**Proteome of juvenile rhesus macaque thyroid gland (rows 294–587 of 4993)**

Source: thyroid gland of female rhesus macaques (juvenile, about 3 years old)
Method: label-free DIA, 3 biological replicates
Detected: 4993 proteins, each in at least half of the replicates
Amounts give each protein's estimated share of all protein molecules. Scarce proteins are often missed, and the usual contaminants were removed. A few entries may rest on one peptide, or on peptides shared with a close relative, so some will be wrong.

294. Catalase (CAT): 160 ppm
295. Small ribosomal subunit protein uS13 (EGK_14778): 160 ppm
296. 60 kDa heat shock protein, mitochondrial (HSPD1): 160 ppm
297. Caldesmon 1 (CALD1): 160 ppm
298. Hemoglobin subunit theta 1 (HBQ1): 160 ppm
299. EH domain containing 4 (EHD4): 160 ppm
300. Large ribosomal subunit protein uL11 (RPL12): 160 ppm
301. Cytochrome b-c1 complex subunit Rieske, mitochondrial (LOC705178): 160 ppm
302. Desmin (DES): 160 ppm
303. Creatine kinase B-type (CKB): 160 ppm
304. Actinin alpha 4 (ACTN4): 160 ppm
305. A0A1D5R005: 160 ppm
306. A0A1D5QBY3: 160 ppm
307. RNA helicase (DDX17): 160 ppm
308. Elongation factor 2 (EEF2): 160 ppm
309. Lactadherin isoform a (MFGE8): 160 ppm
310. Thioredoxin-dependent peroxide reductase, mitochondrial (PRDX3): 160 ppm
311. Large ribosomal subunit protein P2 (RPLP2): 160 ppm
312. peptidylprolyl isomerase (FKBP2): 160 ppm
313. Aspartate aminotransferase (GOT2): 160 ppm
314. A0A1D5Q0B2: 160 ppm
315. I2CYD2: 160 ppm
316. Biglycan (BGN): 150 ppm
317. Lamin-B2 (LMNB2): 150 ppm
318. Complex I assembly factor TIMMDC1, mitochondrial (C3orf1): 150 ppm
319. F7HUG3: 150 ppm
320. Spectrin beta chain (SPTBN1): 150 ppm
321. H9ERY2: 150 ppm
322. Tubulointerstitial nephritis antigen-like isoform 1 (TINAGL1): 150 ppm
323. Glycerol-3-phosphate dehydrogenase [NAD(+)] (G7N6Y5): 150 ppm
324. Alpha-galactosidase (NAGA): 150 ppm
325. Histidine-rich glycoprotein (HRG): 150 ppm
326. A0A1I7Q478: 150 ppm
327. WAP four-disulfide core domain protein 5 (SLPI): 150 ppm
328. ADP ribosylation factor guanine nucleotide exchange factor 2 (ARFGEF2): 150 ppm
329. 60S ribosomal protein L29 (RPL29): 150 ppm
330. Cartilage acidic protein 1 (CRTAC1): 150 ppm
331. Deoxynucleoside triphosphate triphosphohydrolase SAMHD1 (SAMHD1): 150 ppm
332. Trifunctional enzyme subunit alpha, mitochondrial (HADHA): 150 ppm
333. Electron transfer flavoprotein subunit beta (ETFB): 150 ppm
334. A0A1D5RG16: 150 ppm
335. L-xylulose reductase (DCXR): 150 ppm
336. Nidogen-1 (NID1): 150 ppm
337. Ig-like domain-containing protein (EGK_11172): 150 ppm
338. Actin-related protein 2/3 complex subunit 4 (ARPC4): 150 ppm
339. L-lactate dehydrogenase (LDHB): 150 ppm
340. Hypoxia up-regulated protein 1 (HYOU1): 140 ppm
341. Phosphatidylethanolamine binding protein 4 (PEBP4): 140 ppm
342. Lipid-binding serum glycoprotein N-terminal domain-containing protein (EGK_02503): 140 ppm
343. small monomeric GTPase (RAB5C): 140 ppm
344. Tropomyosin 2 (TPM2): 140 ppm
345. A0A1D5QA62: 140 ppm
346. S-(hydroxymethyl)glutathione dehydrogenase (ADH5): 140 ppm
347. BPI fold-containing family A member 1 (EGK_02504): 140 ppm
348. A0A1D5R222: 140 ppm
349. A0A1D5RDJ3: 140 ppm
350. Cytochrome c oxidase subunit NDUFA4 (NDUFA4): 140 ppm
351. Nuclear autoantigenic sperm protein (NASP): 140 ppm
352. Thiol methyltransferase 1A (TMT1A): 140 ppm
353. Large ribosomal subunit protein P1 (RPLP1): 140 ppm
354. G protein subunit beta 2 (GNB2): 140 ppm
355. Plastin-3 (PLS3): 140 ppm
356. 2,4-dienoyl-CoA reductase [(3E)-enoyl-CoA-producing], mitochondrial (DECR1): 140 ppm
357. Glutathione peroxidase (GPX1): 140 ppm
358. 40S ribosomal protein S8 (RPS8): 140 ppm
359. 4-trimethylaminobutyraldehyde dehydrogenase (ALDH9A1): 140 ppm
360. A0A1D5QW32: 140 ppm
361. 14-3-3 protein beta/alpha (YWHAB): 140 ppm
362. Glutathione peroxidase (GPX3): 140 ppm
363. A0A1D5Q490: 140 ppm
364. Cytochrome c oxidase subunit 6B1 (COX6B1): 140 ppm
365. Calponin (CNN1): 140 ppm
366. Alpha-1,4 glucan phosphorylase (PYGM): 140 ppm
367. Ig-like domain-containing protein (F7DKI0): 140 ppm
368. RNA helicase (EGK_14701): 130 ppm
369. F7HCD8: 130 ppm
370. Non-selective voltage-gated ion channel VDAC3 (VDAC3): 130 ppm
371. Cytoplasmic aconitate hydratase (ACO1): 130 ppm
372. Large ribosomal subunit protein eL14 (RPL14): 130 ppm
373. hexokinase (EGK_19775): 130 ppm
374. Serine/arginine-rich splicing factor 1 (SRSF1): 130 ppm
375. A0A1D5Q0H4: 130 ppm
376. Heterogeneous nuclear ribonucleoprotein A1 isoform b (HNRNPA1): 130 ppm
377. Katanin p60 ATPase-containing subunit A-like 2 (KATNAL2): 130 ppm
378. Chloride intracellular channel protein (CLIC1): 130 ppm
379. Ubiquitin-like modifier-activating enzyme 1 (UBA1): 130 ppm
380. 14-3-3 protein gamma (YWHAG): 130 ppm
381. 6-phosphogluconate dehydrogenase, decarboxylating (PGD): 130 ppm
382. Calcyphosin (CAPS): 130 ppm
383. F6VZ47: 130 ppm
384. Filamin B (FLNB): 130 ppm
385. F7HNJ3: 130 ppm
386. Unconventional myosin-Ic (MYO1C): 130 ppm
387. Glutathione reductase (EGK_18824): 130 ppm
388. Dolichyl-diphosphooligosaccharide--protein glycosyltransferase subunit 2 (RPN2): 130 ppm
389. Very long-chain specific acyl-CoA dehydrogenase, mitochondrial (ACADVL): 130 ppm
390. GTP-binding nuclear protein Ran (RAN): 130 ppm
391. WD repeat-containing protein 1 (WDR1): 130 ppm
392. Rab GDP dissociation inhibitor (GDI2): 130 ppm
393. ADP/ATP translocase (SLC25A6): 130 ppm
394. Large ribosomal subunit protein eL30 (RPL30): 130 ppm
395. Xaa-Pro aminopeptidase 3 (EGK_03076): 130 ppm
396. A0A1D5Q0T7: 130 ppm
397. Caveolae associated protein 2 (CAVIN2): 130 ppm
398. Sorbin and SH3 domain containing 2 (SORBS2): 130 ppm
399. Fibrinogen alpha chain (FGA): 130 ppm
400. Very-long-chain (3R)-3-hydroxyacyl-CoA dehydratase (HACD2): 130 ppm
401. Transforming growth factor-beta-induced protein ig-h3 (TGFBI): 130 ppm
402. F7F0H8: 130 ppm
403. A0A1D5QWN7: 130 ppm
404. Small ribosomal subunit protein uS9 (RPS16): 130 ppm
405. Alpha-galactosidase (GLA): 130 ppm
406. Pterin-4-alpha-carbinolamine dehydratase (PCBD1): 120 ppm
407. Superoxide dismutase [Mn], mitochondrial (SOD2): 120 ppm
408. Tissue alpha-L-fucosidase (FUCA1): 120 ppm
409. Iodotyrosine deiodinase 1 (IYD): 120 ppm
410. Fibrinogen gamma chain (EGK_16177): 120 ppm
411. Lamin B1 (LMNB1): 120 ppm
412. Alpha-1,4 glucan phosphorylase (PYGB): 120 ppm
413. Ig-like domain-containing protein (EGK_18628): 120 ppm
414. Microtubule-associated protein (A0A059TER6): 120 ppm
415. Transmembrane protein 43 (TMEM43): 120 ppm
416. Laminin subunit beta-2 (LAMB2): 120 ppm
417. Basal cell adhesion molecule (BCAM): 120 ppm
418. Apolipoprotein A-II (APOA2): 120 ppm
419. small monomeric GTPase (RAP1B): 120 ppm
420. A0A1D5RIU6: 120 ppm
421. Carbonyl reductase (NADPH) (CBR1): 120 ppm
422. A0A1D5Q585: 120 ppm
423. X-ray repair cross-complementing protein 6 (XRCC6): 120 ppm
424. Adenine nucleotide translocase lysine methyltransferase (ANTKMT): 120 ppm
425. Aldose 1-epimerase (GALM): 120 ppm
426. Alpha-1-acid glycoprotein (ORM1): 120 ppm
427. 60S ribosomal protein L7a (RPL7A): 120 ppm
428. F6ZLR4: 120 ppm
429. 40S ribosomal protein S25 (F7FNK7): 120 ppm
430. FA complementation group I (FANCI): 120 ppm
431. Serpin B6 (LOC702046): 120 ppm
432. Elongation factor 1-delta (PYCR3): 120 ppm
433. small monomeric GTPase (RAB11B): 120 ppm
434. Heterogeneous nuclear ribonucleoprotein H3 isoform a (HNRNPH3): 110 ppm
435. F7FFN3: 110 ppm
436. Catechol O-methyltransferase (COMT): 110 ppm
437. Glutathione S-transferase omega (GSTO1): 110 ppm
438. Beta-2-glycoprotein 1 (EGK_08894): 110 ppm
439. Integrin beta (ITGB1): 110 ppm
440. I2CTI4: 110 ppm
441. Cysteine-rich protein 2 (CRIP2): 110 ppm
442. Solute carrier family 25 member 3 (SLC25A3): 110 ppm
443. Xaa-Pro dipeptidase (PEPD): 110 ppm
444. Small ribosomal subunit protein uS15 (RPS13): 110 ppm
445. Acyl-CoA-binding protein (DBI): 110 ppm
446. Ras-related protein Rab-7a (RAB7A): 110 ppm
447. Fibrillarin like 1 (FBLL1): 110 ppm
448. Large ribosomal subunit protein uL4 (RPL4): 110 ppm
449. Large ribosomal subunit protein uL30 (RPL7): 110 ppm
450. Interferon-induced guanylate-binding protein 1 (GBP1): 110 ppm
451. ST13 Hsp70 interacting protein (ST13): 110 ppm
452. Collagen alpha-1(XVIII) chain isoform 2 (COL18A1): 110 ppm
453. Tripeptidyl-peptidase 1 (EGK_06529): 110 ppm
454. F6X8A9: 110 ppm
455. Serine/threonine-protein phosphatase (PPP2CB): 110 ppm
456. Plasminogen (PLG): 110 ppm
457. A0A1D5QKU8: 110 ppm
458. Cytohesin 3 (CYTH3): 110 ppm
459. Glutamate dehydrogenase 1, mitochondrial (GLUD1): 110 ppm
460. Chymase (CMA1): 110 ppm
461. Beta-hexosaminidase (HEXA): 110 ppm
462. LIM and SH3 domain protein 1 (LASP1): 110 ppm
463. ADP/ATP translocase (SLC25A4): 110 ppm
464. I2CUW4: 110 ppm
465. Creatine kinase M-type (CKM): 110 ppm
466. Large ribosomal subunit protein uL22 (LOC704083): 110 ppm
467. Heterogeneous nuclear ribonucleoprotein M (HNRNPM): 110 ppm
468. Protein-glutamine gamma-glutamyltransferase 2 (TGM2): 110 ppm
469. F7B4B7: 110 ppm
470. NADPH--cytochrome P450 reductase (POR): 110 ppm
471. F7BS81: 110 ppm
472. Synaptic vesicle membrane protein VAT-1 homolog (VAT1): 100 ppm
473. ER membrane protein complex subunit 8 (EMC8): 100 ppm
474. NADH-ubiquinone oxidoreductase 75 kDa subunit, mitochondrial (NDUFS1): 100 ppm
475. F6W4Z5: 100 ppm
476. Phosphopentomutase (EGK_15643): 100 ppm
477. Annexin (ANXA4): 100 ppm
478. F7HQD3: 100 ppm
479. small monomeric GTPase (RAB2A): 100 ppm
480. Succinate--CoA ligase [ADP/GDP-forming] subunit alpha, mitochondrial (SUCLG1): 100 ppm
481. T-complex protein 1 subunit theta (CCT8): 100 ppm
482. Cytochrome c oxidase subunit 6C (COX6C): 100 ppm
483. ATP synthase subunit a (ATP6): 100 ppm
484. Myeloid-associated differentiation marker (MYADM): 100 ppm
485. Barrier-to-autointegration factor (BANF1): 100 ppm
486. A0A1D5QMG1: 100 ppm
487. Alpha-2-macroglobulin (A2M): 100 ppm
488. A0A1D5Q901: 100 ppm
489. Talin 1 (TLN1): 100 ppm
490. Fumarylacetoacetate hydrolase domain containing 2A (FAHD2A): 100 ppm
491. A0A1D5QZ96: 100 ppm
492. Histone H4 (HIST1H4H): 99 ppm
493. RNA-binding protein FUS (TRIM72): 99 ppm
494. Protein AMBP (AMBP): 98 ppm
495. Heat shock 90kDa protein 1, alpha (HSPCA): 97 ppm
496. Antithrombin-III (SERPINC1): 97 ppm
497. Heterogeneous nuclear ribonucleoprotein D-like (HNRNPDL): 97 ppm
498. A0A1D5Q507: 97 ppm
499. A0A1D5QU34: 97 ppm
500. Amine oxidase (AOC3): 97 ppm
501. Protein SET (EGK_07308): 96 ppm
502. 60S ribosomal protein L13 (RPL13): 96 ppm
503. 60S ribosomal protein L27 (RPL27): 96 ppm
504. FAU ubiquitin like and ribosomal protein S30 fusion (FAU): 95 ppm
505. Annexin (ANXA3): 95 ppm
506. Non-POU domain-containing octamer-binding protein (NONO): 95 ppm
507. Staphylococcal nuclease domain-containing protein (SND1): 94 ppm
508. Anti-quaternary epitope monoclonal antibody light chain (F1D890): 93 ppm
509. Dihydrolipoyl dehydrogenase (DLD): 93 ppm
510. Large ribosomal subunit protein eL38 (RPL38): 92 ppm
511. 40S ribosomal protein S12 (LOC706087): 92 ppm
512. A0A1D5Q3R9: 92 ppm
513. Platelet glycoprotein 4 (CD36): 91 ppm
514. Calpain-2 catalytic subunit (CAPN2): 91 ppm
515. Klotho beta (KLB): 91 ppm
516. Heterochromatin protein 1-binding protein 3 (HP1BP3): 91 ppm
517. Cystatin-6 (EGK_05984): 91 ppm
518. F7GF13: 91 ppm
519. A0A1D5QS65: 91 ppm
520. A0A1D5QFN7: 91 ppm
521. A0A1D5Q9M8: 91 ppm
522. Large ribosomal subunit protein uL5 (ELOA): 90 ppm
523. 60S ribosomal protein L3 (RPL3): 90 ppm
524. Synergin gamma (SYNRG): 90 ppm
525. A0A1D5R7T7: 90 ppm
526. Scinderin (SCIN): 90 ppm
527. ATP synthase F(1) complex subunit delta, mitochondrial (STK11): 89 ppm
528. Ribosomal protein L10 (RPL10): 89 ppm
529. Annexin (ANXA7): 89 ppm
530. Cytoplasmic linker associated protein 1 (CLASP1): 89 ppm
531. IQ motif containing GTPase activating protein 2 (IQGAP2): 88 ppm
532. A0A1D5R708: 88 ppm
533. G7MS41: 88 ppm
534. Transmembrane emp24 domain-containing protein 9 (TMED9): 88 ppm
535. A0A1D5QX99: 88 ppm
536. Reticulon (RTN4): 88 ppm
537. F7HJS5: 87 ppm
538. NADH-cytochrome b5 reductase (EGK_03116): 87 ppm
539. Serpin B9 (SERPINB9): 87 ppm
540. NAD(P)H-hydrate epimerase (APOA1BP): 87 ppm
541. A0A1D5Q473: 87 ppm
542. F7BSH9: 86 ppm
543. Ribosomal protein (EGK_14818): 86 ppm
544. Malic enzyme (ME1): 86 ppm
545. Carboxypeptidase (CPVL): 86 ppm
546. Acidic leucine-rich nuclear phosphoprotein 32 family member (ANP32A): 85 ppm
547. Succinate dehydrogenase [ubiquinone] flavoprotein subunit, mitochondrial (SDHA): 85 ppm
548. Stress-induced-phosphoprotein 1 (STIP1): 84 ppm
549. Myosin heavy chain 14 (MYH14): 84 ppm
550. aldose reductase (AKR1B1): 84 ppm
551. Aspartate--tRNA ligase, cytoplasmic (DARS1): 84 ppm
552. Phosphoglucomutase 1 (PGM1): 84 ppm
553. Large ribosomal subunit protein eL20 (LOC719242): 84 ppm
554. Acetyl-CoA acetyltransferase, mitochondrial (ACAT1): 84 ppm
555. Electron transfer flavoprotein subunit alpha (ETFA): 84 ppm
556. 2-oxoglutarate dehydrogenase complex component E1 (OGDH): 84 ppm
557. Adipocyte plasma membrane-associated protein (APMAP): 83 ppm
558. Peptidyl-prolyl cis-trans isomerase (EGK_14448): 83 ppm
559. Rho GTPase activating protein 25 (ARHGAP25): 83 ppm
560. Splicing factor proline and glutamine rich (SFPQ): 83 ppm
561. Protein transport protein Sec61 subunit gamma (SEC61G): 83 ppm
562. A0A1D5QS02: 83 ppm
563. Sulfotransferase (LOC114669765): 83 ppm
564. F6PTJ8: 83 ppm
565. Cilia- and flagella-associated protein 44 (CFAP44): 82 ppm
566. A0A1D5QF56: 82 ppm
567. Large ribosomal subunit protein uL18 (RPL5): 82 ppm
568. Small nuclear ribonucleoprotein Sm D2 (SNRPD2): 82 ppm
569. Adipose specific 2 (C10orf116): 81 ppm
570. Lectin, mannose binding 2 (LMAN2): 81 ppm
571. Translocon-associated protein subunit alpha (SSR1): 81 ppm
572. Large ribosomal subunit protein uL2 (RPL8): 81 ppm
573. Leukotriene A(4) hydrolase (EGK_04078): 80 ppm
574. protein disulfide-isomerase (CRELD2): 80 ppm
575. Elongation factor Tu (TUFM): 80 ppm
576. Cathepsin Z (CTSZ): 80 ppm
577. ATP-dependent RNA helicase (DDX1): 80 ppm
578. Plectin (PLEC): 80 ppm
579. Rho GDP dissociation inhibitor beta (ARHGDIB): 80 ppm
580. Large ribosomal subunit protein uL14 (RPL23): 80 ppm
581. Myosin light chain 3 (MYL3): 80 ppm
582. F7H1H7: 80 ppm
583. A0A1D5QGW4: 80 ppm
584. Dihydrolipoyllysine-residue succinyltransferase component of 2-oxoglutarate dehydrogenase complex, mitochondrial (DLST): 80 ppm
585. I0FHL1: 79 ppm
586. Prefoldin subunit 1 (PFDN1): 79 ppm
587. G protein subunit alpha 13 (GNA13): 79 ppm